## Pln – Phospholamban, Mus musculus [P61014]

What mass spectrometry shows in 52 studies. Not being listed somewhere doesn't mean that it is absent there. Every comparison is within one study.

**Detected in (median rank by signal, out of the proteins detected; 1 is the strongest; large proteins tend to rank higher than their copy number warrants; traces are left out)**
right ventricle  #220 of 4600 (3 studies, 150 to 3200)
left ventricle  #200 of 3500 (4 studies, 150 to 860)
cardiomyocytes  #250 of 3400 (4 studies, 44 to 2400)
heart infarct border zone  #280 of 2900 (1 study)
heart  #390 of 3800 (28 studies, middle half 210 to 970)
thoracic aorta  #620 of 7900 (1 study)
heart left ventricle  #940 of 2900 (5 studies, 300 to 1200)

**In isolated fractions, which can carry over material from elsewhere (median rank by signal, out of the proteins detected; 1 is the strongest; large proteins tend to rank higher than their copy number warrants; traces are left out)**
heart, amyloid fibrils  #33 of 310 (1 study)
heart, mitochondria  #190 of 1300 (4 studies, 70 to 250)
heart, membranes  #470 of 2700 (1 study)

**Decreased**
heart of young mice | cardiac-specific Cox10 knockout vs wild type | 1.9x (n=5)
heart tissue of mice | Barth syndrome model vs wild type, both given solvent | 3.5x (n=3)
hearts of mice | AAV wild-type Rbm20 vs PBS, in wild-type mice | 1.4x (n=4)
right ventricle of mice | Pkp2 conditional knockout vs control | 2.1x (n=5)

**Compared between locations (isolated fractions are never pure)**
heart tissue of mice | right atrium vs right ventricle | 9.3x lower (n=3)

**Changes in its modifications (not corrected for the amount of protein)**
S16 phosphorylation (P61014): left ventricle tissue of adult mice | enalapril and metoprolol vs saline, in sham-operated mice | 4x lower (n=6)
T17 phosphorylation (P61014): left ventricle tissue of adult mice | enalapril and metoprolol vs saline, in sham-operated mice | 3.3x lower (n=6)